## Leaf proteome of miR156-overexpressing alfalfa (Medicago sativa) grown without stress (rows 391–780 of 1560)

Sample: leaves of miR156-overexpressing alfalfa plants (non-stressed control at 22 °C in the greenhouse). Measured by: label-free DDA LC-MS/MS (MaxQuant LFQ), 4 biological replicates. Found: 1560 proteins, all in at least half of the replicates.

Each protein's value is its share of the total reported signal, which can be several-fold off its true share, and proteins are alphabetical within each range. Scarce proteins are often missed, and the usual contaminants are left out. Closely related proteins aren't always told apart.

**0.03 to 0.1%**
gene	protein name
11407595	Eukaryotic translation initiation factor 3 subunit G
11408668	NAD(P)H dehydrogenase (quinone)
11412403	D-cysteine desulfhydrase
11414537	Elongation factor 1-alpha
11415346	NADH dehydrogenase [ubiquinone] 1 beta subcomplex subunit 9
11419474	60S ribosomal protein L6
11425589	Plastocyanin-like domain protein
11435279	Phospholipase D
11446466	Nascent proteinassociated complex alpha chain
25480527	Proteasome subunit alpha type
25490591	glutathione transferase
25492064	Photosystem II biogenesis protein

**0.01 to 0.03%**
gene	name
11405162	mannose-1-phosphate guanylyltransferase
11405640	threonine--tRNA ligase
11405917	Inositol-1-monophosphatase
11405952	spermidine synthase
11406269	Carnitine/acylcarnitine carrier-like protein
11406450	Fasciclin-like arabinogalactan protein
11406522	glucose-6-phosphate 1-epimerase
11406536	Protein TIC110
11406603	Serine/threonine-protein phosphatase
11406645	Glutamine synthetase
11406653	RNA recognition motif
11406712	Grx4 family monothiol glutaredoxin
11406792	30S ribosomal protein S13
11407101	ATP citrate synthase
11407145	Peroxidase
11407419	Carbonic anhydrase
11407510	glutamate--tRNA ligase
11407961	Nucleoside diphosphate kinase
11407964	Putative initiation factor eIF-4 gamma, MA3
11407982	Major intrinsic protein (MIP) family transporter
11408072	Gamma carbonic anhydrase-like protein
11408101	Phosphotransferase
11408201	Eukaryotic translation initiation factor 3 subunit F
11408229	Glutamyl-tRNA(Gln) amidotransferase subunit B, chloroplastic/mitochondrial
11409201	Putative hydro-lyase
11409239	Long-chain fatty acyl CoA ligase, putative
11409419	glutathione transferase
11409428	Carotenoid cleavage dioxygenase 4a-6
11410151	Guanine nucleotide-binding protein beta subunit-like protein
11410244	Importin subunit alpha
11410508	V-type proton ATPase subunit
11410750	Mitochondrial Rho GTPase
11410839	Casein kinase II subunit alpha
11411032	Peroxidase
11411228	NADH-quinone oxidoreductase cyanobacterial subunit N
11411381	Alpha-soluble NSF attachment protein
11411585	Aldo/keto reductase family oxidoreductase
11411686	Large ribosomal subunit protein bL27c
11412053	aminobutyraldehyde dehydrogenase
11412115	L-ascorbate peroxidase
11412443	Obg-like ATPase 1
11412498	Alpha-L-arabinofuranosidase/beta-D-xylosidase
11412877	Complex III subunit II
11413023	CCT-theta
11413262	Oxygen-evolving enhancer protein
11413707	26S proteasome non-ATPase regulatory subunit 4 homolog
11413931	Coatomer subunit gamma
11414263	Papain family cysteine protease
11414402	DnaJ-class molecular chaperone
11414653	Succinate--CoA ligase [ADP-forming] subunit alpha, mitochondrial
11414871	Tubulin beta chain
11414964	Glycine-rich protein
11415757	aspartate-semialdehyde dehydrogenase
11415977	Membrane-associated 30 kDa protein
11416415	LL-diaminopimelate aminotransferase
11416578	Xaa-Pro aminopeptidase
11416624	Pyruvate dehydrogenase E1 component subunit alpha
11416731	Lactoylglutathione lyase
11417401	Putative photosystem II
11417778	GroEL-like chaperone, ATPase
11417846	Polypyrimidine tract-binding-like protein
11418051	Carbamoyl phosphate synthase arginine-specific large chain, chloroplastic
11418122	Putative photosystem II
11418586	glutamine--tRNA ligase
11418675	50S ribosomal protein L35
11419187	Polyadenylate-binding protein
11419692	cysteine desulfurase
11419764	Elongation factor 1, gamma chain; Glutathione S-transferase, C-terminal; Thioredoxin-like fold
11419892	peptidylprolyl isomerase
11419944	3-phosphoshikimate 1-carboxyvinyltransferase
11420057	Putative nucleotide-binding alpha-beta plait domain-containing protein
11420132	UDP-glucuronate decarboxylase
11420371	Phospholipase D
11420531	Acetylornithine deacetylase
11420882	14-3-3-like protein B
11420883	dynamin GTPase
11420905	T-complex protein 1 subunit eta
11421373	T-complex protein 1 subunit beta
11421377	Appr-1-P processing enzyme family protein
11421452	Late embryogenesis abundant protein
11421836	Porin/voltage-dependent anion-selective channel protein
11422394	Plant invertase/pectin methylesterase inhibitor
11422604	26S proteasome regulatory particle non-ATPase subunit 8
11422623	Eukaryotic translation initiation factor 3 subunit I
11422713	Alcohol dehydrogenase 1
11423366	PsbP domain protein
11423421	Peptidyl-prolyl cis-trans isomerase
11423909	RNA helicase
11423954	GroES chaperonin
11424335	Lipoxygenase
11425147	inorganic diphosphatase
11425223	S-(hydroxymethyl)glutathione dehydrogenase
11425374	NADH:ubiquinone reductase (non-electrogenic)
11425503	UMP-CMP kinase
11425675	26S proteasome non-ATPase regulatory subunit-like protein
11425902	Pre-mRNA-processing-splicing factor 8
11426138	Guanosine nucleotide diphosphate dissociation inhibitor
11426149	50S ribosomal protein L5P
11426174	Urease accessory protein G
11426347	Monocopper oxidase SKS1-like protein
11426372	argininosuccinate synthase
11426406	Protein disulfide-isomerase
11426509	Plastid movement impaired protein
11426787	Ubiquitin-40S ribosomal protein S27a
11426920	Methylenetetrahydrofolate dehydrogenase
11427011	RNA helicase
11427109	Glutathione peroxidase
11427296	aspartate--tRNA ligase
11427371	Phospho-2-dehydro-3-deoxyheptonate aldolase
11427581	Elongation factor Ts, mitochondrial
11427675	starch synthase
11427779	14-3-like protein GF14
11428006	Ribosomal protein S13P/S18e
11428376	fumarate hydratase
11428802	Transmembrane 9 superfamily member
11428874	Xylulose kinase
11429184	Casein lytic proteinase B3
11429223	Plastid lipid-associated protein
11429298	NADH dehydrogenase [ubiquinone] flavoprotein 1, mitochondrial
11429342	Post-illumination chlorophyll fluorescence increase
11429472	Caffeic acid O-methyltransferase
11429739	2-methyl-6-phytylbenzoquinone methyltransferase
11429778	Xaa-pro aminopeptidase P
11429873	adenylate kinase
11429932	Eukaryotic translation initiation factor 3 subunit B
11430287	SKP1-like protein
11430294	Putative nucleotide-binding alpha-beta plait domain-containing protein
11430390	Malate dehydrogenase
11430592	Probable N-acetyl-gamma-glutamyl-phosphate reductase, chloroplastic
11430972	Putative NAD(P)-binding domain-containing protein
11431124	Putative Acid phosphatase
11431420	LRR receptor-like kinase family protein
11431554	Cell division FtsZ-like protein
11431875	fructokinase
11432055	Fungal proteinase A, aspartic proteinase superfamily protein
11432258	Histone H2A
11432828	Aldo/keto reductase family oxidoreductase
11432939	Glyoxylate/succinic semialdehyde reductase
11433134	UDP-arabinopyranose mutase
11433283	Putative WPP domain, leucine-rich repeat domain, L domain-containing protein
11433412	Eukaryotic translation initiation factor 3 subunit A
11433745	Fe-S cluster assembly factor HCF101, chloroplastic
11433937	Eukaryotic translation initiation factor 3 subunit
11434111	2-carboxy-D-arabinitol-1-phosphatase
11434130	Large ribosomal subunit protein eL24
11434343	Heat shock 70 kDa protein, mitochondrial
11435067	DEK domain chromatin associated protein
11435133	DNA-damage-repair/toleration protein DRT102, putative
11435209	Putative nucleotide-binding alpha-beta plait domain-containing protein
11435659	Transmembrane 9 superfamily member
11435762	2Fe-2S ferredoxin-like protein
11436266	PGR5-like protein 1A
11436358	protein disulfide-isomerase
11436401	Ubiquitin-conjugating enzyme E2
11436613	Sucrose-phosphate synthase
11436630	60S acidic ribosomal protein P0
11436819	Ferrochelatase
11436930	Phosphomannomutase
11437047	glutathione transferase
11437741	Aldehyde dehydrogenase family 7 member A1
11438007	Heterogeneous nuclear ribonucleoprotein 27C, putative
11438063	26S proteasome regulatory subunit 6B homolog
11438625	ATP phosphoribosyltransferase
11439565	Polyadenylate-binding protein RBP47C
11440405	3-oxoacyl-[acyl-carrier-protein] reductase
11440429	Adenylosuccinate synthetase, chloroplastic
11440516	alanine--glyoxylate transaminase
11440740	Chalcone-flavonone isomerase family protein
11440778	Importin subunit alpha
11441090	Cysteine synthase
11441408	CXE carboxylesterase
11441480	60S acidic ribosomal protein
11441602	Alanine--tRNA ligase
11441852	ABC-type xenobiotic transporter
11441933	Actin-97
11442004	Photosystem I reaction center subunit VI
11442063	Putative transcription factor WD40-like family
11442175	Biotin carboxylase
11442192	Lipoxygenase
11442193	5-methyltetrahydropteroyltriglutamate--homocysteine S-methyltransferase
11442372	Putative small GTPase superfamily, P-loop containing nucleoside triphosphate hydrolase
11442479	Serine hydroxymethyltransferase
11442635	Mitochondrial substrate carrier
11442689	Putative nucleoid-associated protein YbaB/EbfC family
11442919	Heat shock 70 kDa protein
11443023	ubiquitinyl hydrolase 1
11443082	Translocon-associated protein beta family-like protein
11443119	Thylakoid lumenal protein
11443413	Short-chain dehydrogenase/reductase
11443601	Lysine--tRNA ligase
11443893	Quinone-oxidoreductase-like protein
11443966	Annexin D8
11444325	Proteasome subunit alpha type
11445486	26S proteasome non-ATPase regulatory subunit 2 homolog
11445499	Ferredoxin reductase-like NAD(P) binding domain protein
11445818	Xylose isomerase
11445901	Pyrophosphate--fructose 6-phosphate 1-phosphotransferase subunit beta
11445926	Pectinesterase
25479425	Carboxypeptidase
25480479	Inositol-1-monophosphatase
25482355	Probable 6-phosphogluconolactonase
25482530	1-aminocyclopropane-1-carboxylate oxidase-like protein
25482865	Methylenetetrahydrofolate reductase
25482867	BolA family transcriptional regulator
25483053	NADH dehydrogenase [ubiquinone] 1 alpha subcomplex subunit 13
25483409	GTP-binding protein TypA/BipA
25483453	Thioredoxin reductase
25483460	tyrosine--tRNA ligase
25483983	ATPase, AAA-type, CDC48 protein
25484043	40S ribosomal protein S23-1
25484198	NADH-ubiquinone oxidoreductase 39 kDa subunit
25484476	2-methyl-6-phytylbenzoquinone methyltransferase
25484703	Plant/F25P12-18 protein
25484848	Coatomer subunit alpha
25484886	Pyruvate kinase
25485115	sulfate adenylyltransferase
25485126	Aluminum induced protein with YGL and LRDR motif protein
25485157	Small ribosomal subunit protein eS1
25485317	arginine--tRNA ligase
25485590	Proteasome subunit alpha type
25485594	Protein transporter Sec24-like CEF protein, putative
25485716	Photosystem II reaction center PsbP family protein
25485793	Fungal proteinase A, aspartic proteinase superfamily protein
25486175	adenylyl-sulfate reductase (glutathione)
25486536	20 kDa chaperonin, chloroplastic
25486862	Citrate synthase
25487043	Glutathione S-transferase
25487252	Class I glutamine amidotransferase superfamily protein
25487335	Probable bifunctional methylthioribulose-1-phosphate dehydratase/enolase-phosphatase E1
25487370	NADPH-protochlorophyllide oxidoreductase
25487536	Aldo/keto reductase family oxidoreductase
25487635	Epoxide hydrolase-like protein
25487863	4-coumarate:CoA ligase-like protein
25488006	Ribulose bisphosphate carboxylase/oxygenase activase, chloroplastic
25488070	Acyl-CoA dehydrogenase family protein
25488760	ADP/ATP translocase
25488771	F0F1-type ATP synthase, delta subunit
25488952	Perchloric acid soluble translation inhibitor-like protein
25488966	Imidazole glycerol phosphate synthase hisHF
25489010	Small ubiquitin-related modifier
25489031	Putative transcription factor WD40-like family
25489146	DEK carboxy-terminal domain protein
25489510	Haloacid dehalogenase-like hydrolase
25489582	Eukaryotic translation initiation factor 2c, putative
25489620	Heat shock 70 kDa protein
25489847	60S ribosomal protein L10-2
25489954	adenine phosphoribosyltransferase
25490031	GTP-binding nuclear protein
25490054	T-complex protein 1 subunit delta
25490097	Aspartate aminotransferase
25490202	Gamma carbonic anhydrase-like protein
25490374	Carboxypeptidase
25490757	DNA sliding clamp PCNA
25490769	Alpha-1,4 glucan phosphorylase
25490816	Putative thylakoid soluble phosphoprotein TSP9
25490877	Peptidyl-prolyl cis-trans isomerase
25491117	Glycosyltransferase
25491248	Coatomer subunit beta
25491393	Heat shock 70 kDa protein
25491494	Uncharacterized protein
25491727	Probable quinone oxidoreductase
25492007	Protein transporter Sec31
25492154	Dienelactone hydrolase family protein
25492333	UDP-glucuronate decarboxylase
25492484	Pathogenesis-related thaumatin family protein
25492706	NAD-dependent epimerase/dehydratase family protein
25492872	Sulfite reductase [ferredoxin], chloroplastic
25493128	40S ribosomal protein S6
25493239	NAD(P)H dehydrogenase (quinone)
25493426	6,7-dimethyl-8-ribityllumazine synthase
25493475	Putative aminoacyltransferase, E1 ubiquitin-activating enzyme
25493593	Light harvesting-like protein
25493594	ATP-dependent Clp protease proteolytic subunit
25494369	Cullin-associated NEDD8-dissociated protein 1
25494379	Translation elongation factor EF1B, gamma chain
25494386	Outer envelope pore protein
25494454	Glycosyltransferase
25494598	mannitol dehydrogenase
25495079	Pyruvate kinase
25495085	Ferredoxin-thioredoxin reductase, variable chain
25495139	Putative nucleotide-binding alpha-beta plait domain-containing protein
25495155	50S ribosomal protein L7/L12
25495301	Putative peptidase Do
25495488	sulfate adenylyltransferase
25495878	Xyloglucan endotransglucosylase/hydrolase
25495910	Chlorophyll a-b binding protein, chloroplastic
25496287	Putative ribosomal protein S13
25496290	Peroxidase
25496371	Alcohol acyltransferase
25496515	NADH-ubiquinone oxidoreductase, putative
25496534	Oxidoreductase/transition metal ion-binding protein, putative
25496859	Protein phosphatase PP2A regulatory subunit A
25496879	Aspartic protease in GUARD CELL-like protein
25497038	Phosphoglucan, water dikinase
25497351	Argonaute protein 1A
25498039	Glutaredoxin
25498497	NAD(P)-binding rossmann-fold protein
25498855	Alpha-galactosidase
25498987	Putative FMN-binding split barrel
25499014	Eukaryotic translation initiation factor 3 subunit M
25499200	Phospholipase A1
25499341	tryptophan synthase
25499344	Putative triose-phosphate isomerase
25499456	thioredoxin-dependent peroxiredoxin
25499638	Plant/F25P12-18 protein
25499641	Eukaryotic translation initiation factor 3 subunit D
25499658	Haloacid dehalogenase-like hydrolase family protein
25499738	Eukaryotic aspartyl protease family protein
25500268	40S ribosomal protein S8
25500391	60S ribosomal L28-like protein
25500766	Glyoxylate/succinic semialdehyde reductase
25500841	Mitogen-activated protein kinase
25501211	Co-chaperone protein p23
25501232	Thioredoxin M-type protein
25501258	Peptidyl-prolyl cis-trans isomerase
25501340	Putative 2-alkenal reductase (NAD(P)(+))
25501594	chitinase
25501633	inorganic diphosphatase
25501741	60S ribosomal protein L17A
25502104	monodehydroascorbate reductase (NADH)
25502197	Dynamin-like protein 1E
25502442	ICE-like protease (Caspase) p20 domain protein
25502506	Plastocyanin-like domain protein
25502534	phosphoenolpyruvate carboxylase
25502591	Receptor-like serine/threonine-protein kinase
25502792	Porin/voltage-dependent anion-selective channel protein
aoc	allene-oxide cyclase
APY1;5	Apyrase-like protein
atpE	ATP synthase CF1 epsilon subunit
atpH	ATP synthase subunit C, plastid
aTUB	Tubulin alpha chain
CAD1	Cinnamyl alcohol dehydrogenase 1
CAD2	Cinnamoyl-CoA reductase CAD2
ccd1	carotenoid 9,10-dioxygenase
cope1	Coatomer subunit epsilon
ftsz1	Cell division FtsZ-like protein
IFR2	Isoflavone reductase
MTR_0002s0630	NADH dehydrogenase [ubiquinone] iron-sulfur protein 3
MTR_0034s0060	UDP-glucose 4,6-dehydratase
MTR_1g040195	Benzyl alcohol O-benzoyltransferase
MTR_1g083340	Translationally-controlled tumor protein homolog
MTR_1g095660	26S proteasome regulatory complex protein
MTR_1g098540	60S ribosomal protein L3B
MTR_2g005610	Eukaryotic translation initiation factor 3 subunit C
MTR_2g020310	ATP synthase protein
MTR_3g092580	Pre-mRNA-splicing factor SF2-like protein
MTR_4g006100	NAD(P)H-quinone oxidoreductase subunit H
MTR_4g024940	arginase
MTR_4g071130	Coatomer subunit alpha
MTR_4g071190	Uncharacterized protein
MTR_4g080140	Aspartate aminotransferase
MTR_4g083330	Pyruvate kinase
MTR_4g090620	3-dehydroquinate dehydratase/shikimate dehydrogenase
MTR_4g125970	RNA helicase
MTR_4g134910	Cysteine sulfinate desulfinase/cysteine desulfurase and-related enzyme, putative
MTR_5g059390	formate--tetrahydrofolate ligase
MTR_5g072480	E1 ubiquitin-activating enzyme
MTR_5g076080	Cystathionine beta-synthase (CBS) family protein
MTR_5g095820	Aicarft/IMPCHase bienzyme family protein
MTR_6g023320	Putative [Ribulose-bisphosphate carboxylase]-lysine N-methyltransferase
MTR_6g060570	phosphopyruvate hydratase
MTR_6g091630	60S ribosomal protein L31B
MTR_7g006100	Phosphoenolpyruvate phosphomutase
MTR_7g029030	Peroxidase
MTR_7g088740	4-alpha-glucanotransferase
MTR_7g110660	proline--tRNA ligase
MTR_7g118060	60S acidic ribosomal protein
MTR_8g015660	Ubiquitin carboxyl-terminal hydrolase
MTR_8g099450	Nucleoside diphosphate kinase
ndhJ	NADH-quinone oxidoreductase subunit C
ndhK	NADH-quinone oxidoreductase subunit B
petB	Cytochrome b6
rps16-1	30S ribosomal S16-like protein

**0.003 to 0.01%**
symbol	protein
11408983	Transmembrane 9 superfamily member
11420719	Clathrin heavy chain
11424497	Glycosyltransferase
25489412	Acetyl-CoA carboxylase
25492711	4-hydroxy-3-methylbut-2-enyl diphosphate reductase